Title: Thiosulfate sulfurtransferase (rhdA), Pseudomonas aeruginosa

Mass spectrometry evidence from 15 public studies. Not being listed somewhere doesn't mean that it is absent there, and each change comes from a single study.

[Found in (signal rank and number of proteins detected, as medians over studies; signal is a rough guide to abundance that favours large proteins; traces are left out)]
  cultured cells — #1000 of 2800 (13 studies, middle half 880 to 1300)
  cultured cells (Pseudomonas aeruginosa with Pseudomonas phage phiKZ) — #1700 of 3000 (2 studies, 1600 to 1700)
  intracellular in epithelial cells (Pseudomonas aeruginosa with Homo sapiens) — #2000 of 4200 (1 study)

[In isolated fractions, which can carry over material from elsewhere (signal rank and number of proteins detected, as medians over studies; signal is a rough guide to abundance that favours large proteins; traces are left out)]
  cultured cells, soluble fraction — #650 of 2200 (1 study)

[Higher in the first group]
  Pseudomonas aeruginosa UCBPP-PA14 cells in MOPS minimal medium | nutrient-replete growth vs 48 h nitrogen starvation | 2-fold (n=4)

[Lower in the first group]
  Pseudomonas aeruginosa clinical isolate LESB58 grown in cation-adjusted Mueller-Hinton broth | piperacillin (4 h) vs untreated 4 h control | 1.7-fold (n=4)